CHLRE_04g224600v5 – (1 of 10) PF00010 - Helix-loop-helix DNA-binding domain (HLH) in Chlamydomonas reinhardtii

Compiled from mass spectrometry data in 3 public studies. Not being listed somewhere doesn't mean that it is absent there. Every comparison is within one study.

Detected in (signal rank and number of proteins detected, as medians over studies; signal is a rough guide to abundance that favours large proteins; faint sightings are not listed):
  cultured cells | rank 4700 of 9200 (2 studies, 3000 to 6400)

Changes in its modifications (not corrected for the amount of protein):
  S59 phosphorylation (CHLRE_04g224600v5): Chlamydomonas reinhardtii cells grown photoautotrophically in TP medium (strains CC-124, CC-125 and CC-4375 IFT46::YFP) | high light for 24 h vs normal light | 4.8x higher (n=12)
  S73 phosphorylation (CHLRE_04g224600v5): Chlamydomonas reinhardtii cells grown photoautotrophically in TP medium (strains CC-124, CC-125 and CC-4375 IFT46::YFP) | high light for 24 h vs normal light | 3.1x higher (n=12)